DIM1A Ribosomal RNA small subunit methyltransferase, Arabidopsis thaliana [O22268]

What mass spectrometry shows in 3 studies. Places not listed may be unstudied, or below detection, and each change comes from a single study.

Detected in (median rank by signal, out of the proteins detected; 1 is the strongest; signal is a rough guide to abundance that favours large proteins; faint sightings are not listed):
- seedling; no. 4000 of 6100 (1 study)
- whole plant; no. 6900 of 10000 (1 study)

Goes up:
- imbibed (48 h) vs after-ripened seeds, monosomal fraction, in seeds of Arabidopsis thaliana accession Col-0: 5.1-fold (n=3)

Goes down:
- Cvi-0 vs Col-0, imbibed seeds, monosomal fraction, in seeds of Arabidopsis thaliana accession Cvi-0 vs seeds of Arabidopsis thaliana accession Col-0: 5.6-fold (n=3)
- Cvi-0 vs Col-0, imbibed seeds, polysomal fraction, in seeds of Arabidopsis thaliana accession Cvi-0 vs seeds of Arabidopsis thaliana accession Col-0: 3.4-fold (n=3)